Homo sapiens PTPN21, Tyrosine-protein phosphatase non-receptor type 21 [Q16825]

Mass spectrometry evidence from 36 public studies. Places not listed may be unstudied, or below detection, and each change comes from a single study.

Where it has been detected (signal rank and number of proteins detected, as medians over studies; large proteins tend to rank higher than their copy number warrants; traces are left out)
KM12C cells: rank 1300 of 6800 (1 study)
cholangiocytes: rank 1500 of 7500 (1 study)
2-cell embryo: rank 1800 of 6100 (1 study)
KM12SM cells: rank 2000 of 6700 (1 study)
cardiac organoids: rank 1800 of 5000 (2 studies, 1200 to 2300)
germinal vesicle oocytes: rank 2300 of 6000 (1 study)
mesenchymal stem cells: rank 2900 of 6300 (1 study)
blastocyst: rank 2800 of 5800 (1 study)
skin: rank 2300 of 3400 (1 study)
Mast97 cells: rank 4000 of 8700 (1 study)
MAST109 cells: rank 4000 of 8700 (1 study)
fibroblasts (Homo sapiens with Murine respirovirus): rank 3800 of 7300 (1 study)
KCNR cells: rank 4200 of 8700 (1 study)
fibroblasts: rank 3800 of 7300 (1 study)
SK-BR-3 cells: rank 3600 of 5600 (1 study)
LM2 cells: rank 4400 of 7400 (1 study)
T47D cells: rank 3900 of 5600 (1 study)
MDA-MB-231-LM2 cells: rank 3900 of 5600 (1 study)
SH-SY5Y cells: rank 5000 of 9000 (2 studies, 3900 to 6000)
SKOV3-IP1 cells: rank 4200 of 6300 (1 study)
iPSC-derived cardiomyocytes: rank 5600 of 11000 (1 study)
D283 Med cells: rank 5700 of 9600 (1 study)
ARPE-19 cells: rank 5600 of 8300 (1 study)

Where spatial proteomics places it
nucleus (UniProt gives cytoplasm and cytoskeleton): U2OS cells

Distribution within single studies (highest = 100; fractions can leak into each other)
SK-BR-3 cells 100, HCC1937 cells 73, BT-549 cells 71, HCC70 cells 69, down to LCC2 cells 46
MDA-MB-231 cells 100, BT-549 cells 79, SUM185PE cells 62, MDA-MB-468 cells 58, down to MDA-MB-453 cells 36

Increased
extracellular vesicles isolated from human amniotic fluid; term vs second trimester gestation: quantified only in Term (n=6)
embryoid bodies differentiated from human HS980 embryonic stem cells vs human HS980 embryonic stem cells; embryoid body differentiation vs undifferentiated stem cells: 1.5× (n=3)
H9 human embryonic stem cells differentiating into induced neurons by NGN2 induction; day 6 vs day 0 of neuronal differentiation: 1.5× (n=2)
H9 human embryonic stem cells differentiating into induced neurons by NGN2 induction; day 8 vs day 0 of neuronal differentiation: 1.8× (n=2)
H9 human embryonic stem cells differentiating into induced neurons by NGN2 induction; day 10 vs day 0 of neuronal differentiation: 2× (n=2)
H9 human embryonic stem cells differentiating into induced neurons by NGN2 induction; day 12 vs day 0 of neuronal differentiation: 2× (n=2)
human Ff-I01 iPSCs differentiated into hepatocyte-like cells in 2D culture; day 7 of differentiation vs day 0 iPSCs: 1.7× (n=3)
human Ff-I01 iPSCs differentiated into hepatocyte-like cells in 2D culture; day 13 of differentiation vs day 0 iPSCs: 1.7× (n=3)
immortalized human KM155C25 skeletal muscle satellite cells; differentiation day 3 (72 h) vs proliferating myoblasts (day -1): 1.7× (n=3)
immortalized human KM155C25 skeletal muscle satellite cells; differentiation day 4 (96 h) vs proliferating myoblasts (day -1): 2.5× (n=3)
human MCF10A cells; TGF-β1 (10 days) vs untreated: 1.3× (n=2)

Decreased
human MDA-MB-231 triple-negative breast cancer cells; cisplatin-resistant vs cisplatin-sensitive: 1.9× (n=3)
human NCI-H1944 lung adenocarcinoma cells; IFN-γ (48 h) vs no IFN-γ, both with PTP4A1 siRNA: 1.4× (n=3)
human SH-SY5Y neuroblastoma cells; differentiation for 10 days vs undifferentiated, wild type: 1.7× (n=3)

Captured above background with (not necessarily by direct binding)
streptavidin bead pull-downs from lysates of differentiated human KM571 muscle cells; LNA phosphorothioate SSO pull-down vs beads alone: quantified only in LNA SSO (n=3)
streptavidin bead pull-downs from lysates of differentiated human KM571 muscle cells; 2'MOE phosphorothioate SSO pull-down vs beads alone: quantified only in 2'MOE SSO (n=3)
streptavidin bead pull-downs from lysates of differentiated human KM571 muscle cells; tcDNA phosphorothioate SSO pull-down vs beads alone: quantified only in tcDNA SSO (n=3)
streptavidin bead pull-downs from lysates of differentiated human KM571 muscle cells; tcDNA TSB-C1 pull-down vs beads alone: quantified only in tcDNA TSB-C1 (n=3)
streptavidin bead pull-downs from lysates of differentiated human KM571 muscle cells; tcDNA TSB-T3 pull-down vs beads alone: quantified only in tcDNA TSB-T3 (n=3)

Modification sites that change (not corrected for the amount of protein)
S492 phosphorylation (Q16825): human RPE1 epithelial cells; DYRK1B-SFB overexpression (doxycycline, 36 h) vs DYRK1B control line: 1.4× higher (n=2)
S538 phosphorylation (Q16825): human HaCaT cells; 10% serum (10 min) vs untreated: 19× lower (n=4)
S538 phosphorylation (Q16825): human ML-1 cells; 10% serum (10 min) vs untreated: 1.8× lower (n=4)
S602 and/or S616 phosphorylation (Q16825): human SH-SY5Y neuroblastoma cells, serum-starved for 4 h; 1Ins analog (10 nM, 15 min) vs unstimulated: 1.7× lower (n=6)
S637 phosphorylation (Q16825): human HMEC-1 microvascular endothelial cells; calcium ionophore-derived EVs (30 min) vs PBS: 3× lower (n=3)
S637 phosphorylation (Q16825): human MCF7 breast cancer cells; tamoxifen-resistant (TAMR) vs parental, both serum-starved and unstimulated: 8.8× lower (n=3)
S637 phosphorylation (Q16825): differentiated human SGBS adipocytes at day 12; 2 µM rosiglitazone vs solvent control: 2.9× lower (n=4)
S658 phosphorylation (Q16825): human cardiac myocytes (HCM) in culture; 10% serum (10 min) vs untreated: 2.3× higher (n=4)
S658 phosphorylation (Q16825): human DLD-1 cells; 10% serum (10 min) vs untreated: 20× higher (n=4)
S658 phosphorylation (Q16825): human HaCaT cells; 10% serum (10 min) vs untreated: 48× higher (n=4)
S658 phosphorylation (Q16825): human HepG2 cells; 10% serum (10 min) vs untreated: 7.6× higher (n=4)
S658 phosphorylation (Q16825): human ML-1 cells; 10% serum (10 min) vs untreated: 3.5× higher (n=4)
S658 phosphorylation (Q16825): human RPE1 epithelial cells; DYRK1B-SFB overexpression (doxycycline, 36 h) vs DYRK1B control line: 1.8× higher (n=2)
S658 phosphorylation (Q16825): differentiated human SGBS adipocytes at day 12; 2 µM rosiglitazone vs solvent control: 3.7× lower (n=4)
S660 phosphorylation (Q16825): human BT-474 cells; 10% serum (10 min) vs untreated: 12× lower (n=4)
S660 phosphorylation (Q16825): human cardiac myocytes (HCM) in culture; 10% serum (10 min) vs untreated: 4.5× lower (n=4)
S660 phosphorylation (Q16825): human DLD-1 cells; 10% serum (10 min) vs untreated: 24× lower (n=4)
S660 phosphorylation (Q16825): human HaCaT cells; 10% serum (10 min) vs untreated: 23× lower (n=4)
S660 phosphorylation (Q16825): human ML-1 cells; 10% serum (10 min) vs untreated: 20× lower (n=4)
S660 phosphorylation (Q16825): differentiated human SGBS adipocytes at day 12; 2 µM rosiglitazone vs solvent control: 2.5× lower (n=4)
S673 phosphorylation (Q16825): human cardiac myocytes (HCM) in culture; 10% serum (10 min) vs untreated: 2× lower (n=4)
S673 phosphorylation (Q16825): human ML-1 cells; 10% serum (10 min) vs untreated: 2.2× lower (n=4)
S775 phosphorylation (Q16825): human RPE1 epithelial cells; DYRK1B-SFB overexpression (doxycycline, 36 h) vs DYRK1B control line: 1.6× higher (n=2)
S820 phosphorylation (Q16825): human cardiac myocytes (HCM) in culture; 10% serum (10 min) vs untreated: 4.9× higher (n=4)
S820 phosphorylation (Q16825): human HCT116 cells; Salmonella infection (30 min) vs uninfected: 2.6× higher (n=3)
S820 phosphorylation (Q16825): human HCT116 cells; Salmonella infection for 2 h vs 30 min: 1.7× lower (n=3)
S861 phosphorylation (Q16825): human PANC-1 pancreatic carcinoma cells; vvDD-IL2 vaccinia virus infection vs mock: 3.2× higher (n=4)